# Serum sphingolipids and phosphatidylcholines in chow-fed C57BL/6 mice given deoxycholic acid in drinking water

Male C57BL/6 mice on standard chow received deoxycholic acid in their drinking water for 9 months, and were compared with chow-fed mice drinking plain water. Deoxycholic acid is a secondary bile acid that can alter hepatic lipid metabolism, and here it served as a model of bile reflux. Serum phosphatidylcholines, sphingomyelins and ceramides were measured by targeted HILIC LC-MS/MS.

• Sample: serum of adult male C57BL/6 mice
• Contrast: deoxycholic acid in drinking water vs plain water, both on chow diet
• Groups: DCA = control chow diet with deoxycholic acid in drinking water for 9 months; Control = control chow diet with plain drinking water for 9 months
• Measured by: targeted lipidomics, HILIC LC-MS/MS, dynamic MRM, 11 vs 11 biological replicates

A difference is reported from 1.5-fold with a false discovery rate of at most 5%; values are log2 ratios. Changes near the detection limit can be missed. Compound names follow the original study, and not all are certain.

Of 91 compounds compared, 10 were higher and 17 lower in “DCA” than in “Control”.

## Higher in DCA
{"molecule": "Cer 18:1;O2/24:2", "log2 ratio": "+1.3"}
{"molecule": "Cer 18:2;O2/24:2", "log2 ratio": "+1.2"}
{"molecule": "PC 36:6", "log2 ratio": "+0.9"}
{"molecule": "Cer 18:1;O2/22:4", "log2 ratio": "+0.9"}
{"molecule": "Cer 18:1;O2/24:0", "log2 ratio": "+0.8"}
{"molecule": "PC 32:1", "log2 ratio": "+0.8"}
{"molecule": "PC 30:1", "log2 ratio": "+0.7"}
{"molecule": "PC 32:2", "log2 ratio": "+0.7"}
{"molecule": "Cer 18:0;O2/24:2", "log2 ratio": "+0.7"}
{"molecule": "Cer 18:0;O2/18:0", "log2 ratio": "+0.6"}

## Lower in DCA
{"name": "SM 18:1;O2/22:4", "log2 ratio": -1.0}
{"name": "SM 18:1;O2/20:1", "log2 ratio": -1.0}
{"name": "SM 18:1;O2/22:5", "log2 ratio": -0.9}
{"name": "SM 18:1;O2/22:3", "log2 ratio": -0.8}
{"name": "Cer 18:2;O2/20:0", "log2 ratio": -0.8}
{"name": "SM 18:1;O2/22:2", "log2 ratio": -0.8}
{"name": "SM 18:1;O2/20:0", "log2 ratio": -0.8}
{"name": "SM 18:1;O2/22:0", "log2 ratio": -0.8}
{"name": "Cer 18:2;O2/22:0", "log2 ratio": -0.7}
{"name": "SM 18:1;O2/20:2", "log2 ratio": -0.7}
{"name": "SM 18:1;O2/18:2", "log2 ratio": -0.7}
{"name": "SM 18:1;O2/22:6", "log2 ratio": -0.7}
{"name": "SM 18:0;O2/22:0", "log2 ratio": -0.7}
{"name": "SM 18:1;O2/18:1", "log2 ratio": -0.7}
{"name": "SM 18:1;O2/22:1", "log2 ratio": -0.7}
{"name": "Cer 18:1;O2/20:0", "log2 ratio": -0.7}
{"name": "SM 18:0;O2/20:0", "log2 ratio": -0.6}

Many sphingomyelins, especially those with 20- and 22-carbon acyl chains, are lower with the bile acid. A few ceramides with very-long 24-carbon chains and some shorter phosphatidylcholines are higher. The folds are moderate, mostly under 2.5-fold.